== Lipids of mouse bone marrow-derived macrophages (negative-ion mode) ==

Macrophages were differentiated in culture from mouse bone marrow, then pelleted, snap-frozen and analysed by untargeted reversed-phase lipidomics in negative-ion mode. This mode favours phosphatidylethanolamines, ceramides and free fatty acids, and it also captures phosphatidylcholines and sphingomyelins as adducts.

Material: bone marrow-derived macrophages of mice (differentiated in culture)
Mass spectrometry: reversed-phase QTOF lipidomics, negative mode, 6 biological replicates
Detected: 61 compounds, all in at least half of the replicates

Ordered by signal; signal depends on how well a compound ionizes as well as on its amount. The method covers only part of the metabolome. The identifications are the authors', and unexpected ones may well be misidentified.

1. PE P-36:4 or PE O-36:5
2. Cer 34:1;O2
3. PE P-38:4 or PE O-38:5
4. Cer 42:1;O2
5. Cer 42:2;O2
6. PE 38:4
7. PE O-38:6
8. Arachidonic acid
9. SM 34:1;O2
10. Cer 40:1;O2
11. SM 42:2;O2
12. PE O-40:7
13. PE O-40:4
14. PC 34:1
15. GlcCer 40:1;O2
16. SM 42:1;O2
17. PE O-40:6 or PE P-40:5
18. GlcCer 42:1;O2
19. PC P-38:4 or PC O-38:5
20. SM 40:1;O2
21. PC P-36:3 or PC O-36:4
22. PC 36:4
23. GlcCer 42:2
24. PC 34:0
25. PC 38:4
26. Cer 36:1;O2
27. Cer 41:1;O2
28. PE O-34:2 or PE P-34:1
29. DHA
30. Nervonic acid
31. SM 41:2;O2
32. PC 36:1
33. FA 24:0
34. PC P-34:0 or PC O-34:1
35. PE O-36:2 or PE P-36:1
36. PC 38:5
37. FA 22:0
38. PC P-38:3 or PC O-38:4
39. SM 42:3;O2
40. PE 36:4
41. PC 36:2
42. PC 32:1
43. PE 34:1
44. Cer 34:0;O2
45. GlcCer 41:1;O2
46. PC P-36:4 or PC O-36:5
47. PE O-36:3
48. PC 34:2
49. GlcCer 14:1;O2/20:0;O
50. PE O-34:2
51. Cer 38:1
52. Cer 33:1;O2
53. FA 20:1
54. PC 40:4
55. PC 38:6
56. PE 36:2
57. SM 34:2;O2
58. LPC 18:0
59. LPC 16:0
60. PC 36:3
61. PC 38:3

Ether-linked PE species, with PE P-36:4 or PE O-36:5 first, and PE 38:4 are among the strongest signals, along with ceramides 34:1 and 42:1/42:2. Free arachidonic acid ranks highly here. Free fatty acids can rise during sample handling, so their levels should be read with some caution.